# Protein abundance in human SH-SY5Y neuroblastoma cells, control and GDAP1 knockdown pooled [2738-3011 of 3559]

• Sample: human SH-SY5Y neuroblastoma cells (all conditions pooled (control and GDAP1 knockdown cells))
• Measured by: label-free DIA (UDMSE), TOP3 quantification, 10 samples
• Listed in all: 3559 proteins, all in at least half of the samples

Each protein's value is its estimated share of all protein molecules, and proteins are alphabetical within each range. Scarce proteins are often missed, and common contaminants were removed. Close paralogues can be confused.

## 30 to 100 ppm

| Symbol | Accession | Description |
| --- | --- | --- |
| AARSD1 | Q9BTE6 | Alanyl-tRNA editing protein Aarsd1 |
| ABCA5 | Q8WWZ7 | Cholesterol transporter ABCA5 |
| ACACB | O00763 | Acetyl-CoA carboxylase 2 |
| ACOT1 | Q86TX2 | Acyl-coenzyme A thioesterase 1 |
| ACTC1 | P68032 | Actin, alpha cardiac muscle 1 |
| ACTG2 | P63267 | Actin, gamma-enteric smooth muscle |
| ACTN3 | Q08043 | Alpha-actinin-3 |
| ADAM22 | Q9P0K1 | Disintegrin and metalloproteinase domain-containing protein 22 |
| ADGRV1 | Q8WXG9 | Adhesion G-protein coupled receptor V1 |
| ADISSP | Q9GZN8 | Adipose-secreted signaling protein |
| ADNP | Q9H2P0 | Activity-dependent neuroprotector homeobox protein |
| AKAP1 | Q92667 | A-kinase anchor protein 1, mitochondrial |
| AKAP12 | Q02952 | A-kinase anchor protein 12 |
| AKT1 | P31749 | RAC-alpha serine/threonine-protein kinase |
| AKT3 | Q9Y243 | RAC-gamma serine/threonine-protein kinase |
| APOO | Q9BUR5 | MICOS complex subunit MIC26 |
| ARFGEF1 | Q9Y6D6 | Brefeldin A-inhibited guanine nucleotide-exchange protein 1 |
| ARHGAP36 | Q6ZRI8 | Rho GTPase-activating protein 36 |
| ARHGAP5 | Q13017 | Rho GTPase-activating protein 5 |
| ARHGEF1 | Q92888 | Rho guanine nucleotide exchange factor 1 |
| ARID1A | O14497 | AT-rich interactive domain-containing protein 1A |
| ARSA | P15289 | Arylsulfatase A |
| ATAD3B | Q5T9A4 | ATPase family AAA domain-containing protein 3B |
| ATP1A4 | Q13733 | Sodium/potassium-transporting ATPase subunit alpha-4 |
| ATP5ME | P56385 | ATP synthase F(0) complex subunit e, mitochondrial |
| BAZ1A | Q9NRL2 | Bromodomain adjacent to zinc finger domain protein 1A |
| BBX | Q8WY36 | HMG box transcription factor BBX |
| BIN1 | O00499 | Myc box-dependent-interacting protein 1 |
| BOP1 | Q14137 | Ribosome biogenesis protein BOP1 |
| BPHL | Q86WA6 | Serine hydrolase BPHL |
| C1orf167 | Q5SNV9 | Uncharacterized protein C1orf167 |
| CAAP1 | Q9H8G2 | Caspase activity and apoptosis inhibitor 1 |
| CALB1 | P05937 | Calbindin |
| CCDC39 | Q9UFE4 | Coiled-coil domain-containing protein 39 |
| CD276 | Q5ZPR3 | CD276 antigen |
| CDC73 | Q6P1J9 | Parafibromin |
| CDCA2 | Q69YH5 | Cell division cycle-associated protein 2 |
| CDH2 | P19022 | Cadherin-2 |
| CDKN2AIP | Q9NXV6 | CDKN2A-interacting protein |
| CEP135 | Q66GS9 | Centrosomal protein of 135 kDa |
| CEP41 | Q9BYV8 | Centrosomal protein of 41 kDa |
| CEP97 | Q8IW35 | Centrosomal protein of 97 kDa |
| CETN2 | P41208 | Centrin-2 |
| CFAP43 | Q8NDM7 | Cilia- and flagella-associated protein 43 |
| CFAP57 | Q96MR6 | Cilia- and flagella-associated protein 57 |
| CHCHD4 | Q8N4Q1 | Mitochondrial intermembrane space import and assembly protein 40 |
| CIAO2B | Q9Y3D0 | Cytosolic iron-sulfur assembly component 2B |
| CIT | O14578 | Citron Rho-interacting kinase |
| CLCC1 | Q96S66 | Chloride channel CLIC-like protein 1 |
| CLUH | O75153 | Clustered mitochondria protein homolog |
| COTL1 | Q14019 | Coactosin-like protein |
| CPE | P16870 | Carboxypeptidase E |
| CRACD | Q6ZU35 | Capping protein-inhibiting regulator of actin dynamics |
| CRLF3 | Q8IUI8 | Cytokine receptor-like factor 3 |
| CRNKL1 | Q9BZJ0 | Crooked neck-like protein 1 |
| CSK | P41240 | Tyrosine-protein kinase CSK |
| CSPP1 | Q1MSJ5 | Centrosome and spindle pole-associated protein 1 |
| CTAGE1 | Q96RT6 | cTAGE family member 2 |
| CYRIA | Q9H0Q0 | CYFIP-related Rac1 interactor A |
| CZIB | Q9NWV4 | CXXC motif containing zinc binding protein |
| DCTN3 | O75935 | Dynactin subunit 3 |
| DDX19A | Q9NUU7 | ATP-dependent RNA helicase DDX19A |
| DDX20 | Q9UHI6 | Probable ATP-dependent RNA helicase DDX20 |
| DEDD | O75618 | Death effector domain-containing protein |
| DHX16 | O60231 | Pre-mRNA-splicing factor ATP-dependent RNA helicase DHX16 |
| DHX38 | Q92620 | Pre-mRNA-splicing factor ATP-dependent RNA helicase PRP16 |
| DHX57 | Q6P158 | Putative ATP-dependent RNA helicase DHX57 |
| DHX8 | Q14562 | ATP-dependent RNA helicase DHX8 |
| DKK1 | O94907 | Dickkopf-related protein 1 |
| DNAAF5 | Q86Y56 | Dynein axonemal assembly factor 5 |
| DNHD1 | Q96M86 | Dynein heavy chain domain-containing protein 1 |
| DNTTIP2 | Q5QJE6 | Deoxynucleotidyltransferase terminal-interacting protein 2 |
| DOCK5 | Q9H7D0 | Dedicator of cytokinesis protein 5 |
| DSCAML1 | Q8TD84 | Cell adhesion molecule DSCAML1 |
| DUOX2 | Q9NRD8 | Dual oxidase 2 |
| EDC3 | Q96F86 | Enhancer of mRNA-decapping protein 3 |
| EFCAB6 | Q5THR3 | EF-hand calcium-binding domain-containing protein 6 |
| EFHD2 | Q96C19 | EF-hand domain-containing protein D2 |
| EGFR | P00533 | Epidermal growth factor receptor |
| EHBP1L1 | Q8N3D4 | EH domain-binding protein 1-like protein 1 |
| EHD1 | Q9H4M9 | EH domain-containing protein 1 |
| EHD3 | Q9NZN3 | EH domain-containing protein 3 |
| EIF2B2 | P49770 | Translation initiation factor eIF2B subunit beta |
| EIF3K | Q9UBQ5 | Eukaryotic translation initiation factor 3 subunit K |
| EIF4G3 | O43432 | Eukaryotic translation initiation factor 4 gamma 3 |
| ELAVL2 | Q12926 | ELAV-like protein 2 |
| ELOA | Q14241 | Elongin-A |
| EMILIN1 | Q9Y6C2 | EMILIN-1 |
| EPB41L5 | Q9HCM4 | Band 4.1-like protein 5 |
| ERCC6L | Q2NKX8 | DNA excision repair protein ERCC-6-like |
| EVC2 | Q86UK5 | Limbin |
| EXOC1 | Q9NV70 | Exocyst complex component 1 |
| EXOSC7 | Q15024 | Exosome complex component RRP42 |
| FHOD1 | Q9Y613 | FH1/FH2 domain-containing protein 1 |
| FKBP15 | Q5T1M5 | FK506-binding protein 15 |
| FMNL2 | Q96PY5 | Formin-like protein 2 |
| FNDC3A | Q9Y2H6 | Fibronectin type-III domain-containing protein 3A |
| FRMPD2B | Q6IN97 | Putative protein FRMPD2-like |
| GNAT2 | P19087 | Guanine nucleotide-binding protein G(t) subunit alpha-2 |
| GNB4 | Q9HAV0 | Guanine nucleotide-binding protein subunit beta-4 |
| GOLIM4 | O00461 | Golgi integral membrane protein 4 |
| GON4L | Q3T8J9 | GON-4-like protein |
| GREB1 | Q4ZG55 | Protein GREB1 |
| GRPEL2 | Q8TAA5 | GrpE protein homolog 2, mitochondrial |
| GRWD1 | Q9BQ67 | Glutamate-rich WD repeat-containing protein 1 |
| GTF2B | Q00403 | Transcription initiation factor IIB |
| GTF2E1 | P29083 | General transcription factor IIE subunit 1 |
| GTF3C1 | Q12789 | General transcription factor 3C polypeptide 1 |
| GTF3C3 | Q9Y5Q9 | General transcription factor 3C polypeptide 3 |
| GTF3C5 | Q9Y5Q8 | General transcription factor 3C polypeptide 5 |
| HAGH | Q16775 | Hydroxyacylglutathione hydrolase, mitochondrial |
| HDGFL3 | Q9Y3E1 | Hepatoma-derived growth factor-related protein 3 |
| HEATR1 | Q9H583 | HEAT repeat-containing protein 1 |
| HELZ2 | Q9BYK8 | 3'-5' exoribonuclease HELZ2 |
| HERC6 | Q8IVU3 | Probable E3 ubiquitin-protein ligase HERC6 |
| HMOX2 | P30519 | Heme oxygenase 2 |
| HOOK3 | Q86VS8 | Protein Hook homolog 3 |
| IDH3B | O43837 | Isocitrate dehydrogenase [NAD] subunit beta, mitochondrial |
| IQSEC1 | Q6DN90 | IQ motif and SEC7 domain-containing protein 1 |
| IST1 | P53990 | IST1 homolog |
| ITGAV | P06756 | Integrin alpha-V |
| IVNS1ABP | Q9Y6Y0 | Influenza virus NS1A-binding protein |
| KDM5C | P41229 | Lysine-specific demethylase 5C |
| KIF21B | O75037 | Kinesin-like protein KIF21B |
| KIFC1 | Q9BW19 | Kinesin-like protein KIFC1 |
| KNL1 | Q8NG31 | Outer kinetochore KNL1 complex subunit KNL1 |
| LAMA5 | O15230 | Laminin subunit alpha-5 |
| LGALSL | Q3ZCW2 | Galectin-related protein |
| LIG1 | P18858 | DNA ligase 1 |
| LRP1 | Q07954 | Prolow-density lipoprotein receptor-related protein 1 |
| LRP2 | P98164 | Low-density lipoprotein receptor-related protein 2 |
| LRRC9 | Q6ZRR7 | Leucine-rich repeat-containing protein 9 |
| LSAMP | Q13449 | Limbic system-associated membrane protein |
| LSS | P48449 | Lanosterol synthase |
| MAP2K2 | P36507 | Dual specificity mitogen-activated protein kinase kinase 2 |
| MAPK9 | P45984 | Mitogen-activated protein kinase 9 |
| MAPT | P10636 | Microtubule-associated protein tau |
| MAVS | Q7Z434 | Mitochondrial antiviral-signaling protein |
| MBLAC2 | Q68D91 | Acyl-coenzyme A thioesterase MBLAC2 |
| MBOAT7 | Q96N66 | Membrane-bound acylglycerophosphatidylinositol O-acyltransferase MBOAT7 |
| MED12 | Q93074 | Mediator of RNA polymerase II transcription subunit 12 |
| MFN2 | O95140 | Mitofusin-2 |
| MICAL1 | Q8TDZ2 | [F-actin]-monooxygenase MICAL1 |
| MMAB | Q96EY8 | Corrinoid adenosyltransferase MMAB |
| MRPL20 | Q9BYC9 | Large ribosomal subunit protein bL20m |
| MRPL44 | Q9H9J2 | Large ribosomal subunit protein mL44 |
| MRPS23 | Q9Y3D9 | Small ribosomal subunit protein mS23 |
| MRRF | Q96E11 | Ribosome-recycling factor, mitochondrial |
| MUC19 | Q7Z5P9 | Mucin-19 |
| MYH16 | Q9H6N6 | Putative uncharacterized protein MYH16 |
| MYH6 | P13533 | Myosin-6 |
| MYO15A | Q9UKN7 | Unconventional myosin-XV |
| MYO18A | Q92614 | Unconventional myosin-XVIIIa |
| MYO1D | O94832 | Unconventional myosin-Id |
| MYO1E | Q12965 | Unconventional myosin-Ie |
| NAV3 | Q8IVL0 | Neuron navigator 3 |
| NDUFA7 | O95182 | NADH dehydrogenase [ubiquinone] 1 alpha subcomplex subunit 7 |
| NDUFAF2 | Q8N183 | NADH dehydrogenase [ubiquinone] 1 alpha subcomplex assembly factor 2 |
| NDUFB6 | O95139 | NADH dehydrogenase [ubiquinone] 1 beta subcomplex subunit 6 |
| NDUFB7 | P17568 | NADH dehydrogenase [ubiquinone] 1 beta subcomplex subunit 7 |
| NDUFS8 | O00217 | NADH dehydrogenase [ubiquinone] iron-sulfur protein 8, mitochondrial |
| NELFA | Q9H3P2 | Negative elongation factor A |
| NELFB | Q8WX92 | Negative elongation factor B |
| NELFCD | Q8IXH7 | Negative elongation factor C/D |
| NLRP14 | Q86W24 | NACHT, LRR and PYD domains-containing protein 14 |
| NUP160 | Q12769 | Nuclear pore complex protein Nup160 |
| NUP188 | Q5SRE5 | Nucleoporin NUP188 |
| NUP98 | P52948 | Nuclear pore complex protein Nup98-Nup96 |
| OGFOD1 | Q8N543 | Prolyl 3-hydroxylase OGFOD1 |
| OPHN1 | O60890 | Oligophrenin-1 |
| OSBPL8 | Q9BZF1 | Oxysterol-binding protein-related protein 8 |
| P3H3 | Q8IVL6 | Prolyl 3-hydroxylase 3 |
| PAFAH1B2 | P68402 | Platelet-activating factor acetylhydrolase IB subunit alpha2 |
| PAPOLA | P51003 | Poly(A) polymerase alpha |
| PCCA | P05165 | Propionyl-CoA carboxylase alpha chain, mitochondrial |
| PER1 | O15534 | Period circadian protein homolog 1 |
| PGAM4 | Q8N0Y7 | Probable phosphoglycerate mutase 4 |
| PICALM | Q13492 | Phosphatidylinositol-binding clathrin assembly protein |
| PIK3C3 | Q8NEB9 | Phosphatidylinositol 3-kinase catalytic subunit type 3 |
| PLCE1 | Q9P212 | 1-phosphatidylinositol 4,5-bisphosphate phosphodiesterase epsilon-1 |
| PLCL2 | Q9UPR0 | Inactive phospholipase C-like protein 2 |
| PLCXD3 | Q63HM9 | PI-PLC X domain-containing protein 3 |
| PLXNA1 | Q9UIW2 | Plexin-A1 |
| PNKP | Q96T60 | Bifunctional polynucleotide phosphatase/kinase |
| POGLUT1 | Q8NBL1 | Protein O-glucosyltransferase 1 |
| POGLUT3 | Q7Z4H8 | Protein O-glucosyltransferase 3 |
| POLA1 | P09884 | DNA polymerase alpha catalytic subunit |
| POLD1 | P28340 | DNA polymerase delta catalytic subunit |
| POLR2C | P19387 | DNA-directed RNA polymerase II subunit RPB3 |
| POLRMT | O00411 | DNA-directed RNA polymerase, mitochondrial |
| PPP1R9B | Q96SB3 | Neurabin-2 |
| PPP2CB | P62714 | Serine/threonine-protein phosphatase 2A catalytic subunit beta isoform |
| PPP2R1B | P30154 | Serine/threonine-protein phosphatase 2A 65 kDa regulatory subunit A beta isoform |
| PPP6R1 | Q9UPN7 | Serine/threonine-protein phosphatase 6 regulatory subunit 1 |
| PRORP | O15091 | Mitochondrial ribonuclease P catalytic subunit |
| PRRC2A | P48634 | Protein PRRC2A |
| PTGFRN | Q9P2B2 | Prostaglandin F2 receptor negative regulator |
| PTPN12 | Q05209 | Tyrosine-protein phosphatase non-receptor type 12 |
| RAB3B | P20337 | Ras-related protein Rab-3B |
| RAB6D | Q53S08 | Ras-related protein Rab-6D |
| RASAL2 | Q9UJF2 | Ras GTPase-activating protein nGAP |
| RBM15 | Q96T37 | RNA-binding protein 15 |
| RBM26 | Q5T8P6 | RNA-binding protein 26 |
| RBM42 | Q9BTD8 | RNA-binding protein 42 |
| RCOR3 | Q9P2K3 | REST corepressor 3 |
| RELN | P78509 | Reelin |
| REPS1 | Q96D71 | RalBP1-associated Eps domain-containing protein 1 |
| RGPD4 | Q7Z3J3 | RanBP2-like and GRIP domain-containing protein 4 |
| RIF1 | Q5UIP0 | Telomere-associated protein RIF1 |
| RNF2 | Q99496 | E3 ubiquitin-protein ligase RING2 |
| RPS6KA2 | Q15349 | Ribosomal protein S6 kinase alpha-2 |
| RSU1 | Q15404 | Ras suppressor protein 1 |
| RTCA | O00442 | RNA 3'-terminal phosphate cyclase |
| RTF1 | Q92541 | RNA polymerase-associated protein RTF1 homolog |
| RUFY2 | Q8WXA3 | RUN and FYVE domain-containing protein 2 |
| SARS2 | Q9NP81 | Serine--tRNA ligase, mitochondrial |
| SBDS | Q9Y3A5 | Ribosome maturation protein SBDS |
| SCAF1 | Q9H7N4 | Splicing factor, arginine/serine-rich 19 |
| SEC16A | O15027 | Protein transport protein Sec16A |
| SEC24D | O94855 | Protein transport protein Sec24D |
| SEPTIN5 | Q99719 | Septin-5 |
| SETD2 | Q9BYW2 | Histone-lysine N-methyltransferase SETD2 |
| SETD3 | Q86TU7 | Actin-histidine N-methyltransferase |
| SFN | P31947 | 14-3-3 protein sigma |
| SH3PXD2B | A1X283 | SH3 and PX domain-containing protein 2B |
| SKIC2 | Q15477 | Superkiller complex protein 2 |
| SLC25A31 | Q9H0C2 | ADP/ATP translocase 4 |
| SMARCD2 | Q92925 | SWI/SNF-related matrix-associated actin-dependent regulator of chromatin subfamily D member 2 |
| SMCHD1 | A6NHR9 | Structural maintenance of chromosomes flexible hinge domain-containing protein 1 |
| SMYD3 | Q9H7B4 | Histone-lysine N-methyltransferase SMYD3 |
| SNX12 | Q9UMY4 | Sorting nexin-12 |
| SNX9 | Q9Y5X1 | Sorting nexin-9 |
| SORCS1 | Q8WY21 | VPS10 domain-containing receptor SorCS1 |
| SPAG17 | Q6Q759 | Sperm-associated antigen 17 |
| SPATS2 | Q86XZ4 | Spermatogenesis-associated serine-rich protein 2 |
| SPTLC1 | O15269 | Serine palmitoyltransferase 1 |
| SPTLC2 | O15270 | Serine palmitoyltransferase 2 |
| SRPK1 | Q96SB4 | SRSF protein kinase 1 |
| SRPRA | P08240 | Signal recognition particle receptor subunit alpha |
| SRSF8 | Q9BRL6 | Serine/arginine-rich splicing factor 8 |
| STRBP | Q96SI9 | Spermatid perinuclear RNA-binding protein |
| SUN1 | O94901 | SUN domain-containing protein 1 |
| SURF1 | Q15526 | Surfeit locus protein 1 |
| SWAP70 | Q9UH65 | Switch-associated protein 70 |
| SYCP2 | Q9BX26 | Synaptonemal complex protein 2 |
| SYDE1 | Q6ZW31 | Rho GTPase-activating protein SYDE1 |
| TAOK3 | Q9H2K8 | Serine/threonine-protein kinase TAO3 |
| TBC1D1 | Q86TI0 | TBC1 domain family member 1 |
| TET3 | O43151 | Methylcytosine dioxygenase TET3 |
| TEX10 | Q9NXF1 | Testis-expressed protein 10 |
| THOC1 | Q96FV9 | THO complex subunit 1 |
| THYN1 | Q9P016 | Thymocyte nuclear protein 1 |
| TMA16 | Q96EY4 | Translation machinery-associated protein 16 |
| TMX4 | Q9H1E5 | Thioredoxin-related transmembrane protein 4 |
| TOLLIP | Q9H0E2 | Toll-interacting protein |
| TUBGCP3 | Q96CW5 | Gamma-tubulin complex component 3 |
| UBA5 | Q9GZZ9 | Ubiquitin-like modifier-activating enzyme 5 |
| UBE2E3 | Q969T4 | Ubiquitin-conjugating enzyme E2 E3 |
| UBE2L6 | O14933 | Ubiquitin/ISG15-conjugating enzyme E2 L6 |
| UNC45A | Q9H3U1 | Protein unc-45 homolog A |
| UPF2 | Q9HAU5 | Regulator of nonsense transcripts 2 |
| URGCP | Q8TCY9 | Up-regulator of cell proliferation |
| VPS13B | Q7Z7G8 | Intermembrane lipid transfer protein VPS13B |
| VPS25 | Q9BRG1 | Vacuolar protein-sorting-associated protein 25 |
| VPS26B | Q4G0F5 | Vacuolar protein sorting-associated protein 26B |
| VPS37B | Q9H9H4 | Vacuolar protein sorting-associated protein 37B |
| VPS54 | Q9P1Q0 | Vacuolar protein sorting-associated protein 54 |
| VPS8 | Q8N3P4 | Vacuolar protein sorting-associated protein 8 homolog |
| WASHC2C | Q9Y4E1 | WASH complex subunit 2C |
| WDR26 | Q9H7D7 | WD repeat-containing protein 26 |
| WDR36 | Q8NI36 | WD repeat-containing protein 36 |
| ZC3HC1 | Q86WB0 | Zinc finger C3HC-type protein 1 |
| ZNF541 | Q9H0D2 | Zinc finger protein 541 |
| ZWILCH | Q9H900 | Protein zwilch homolog |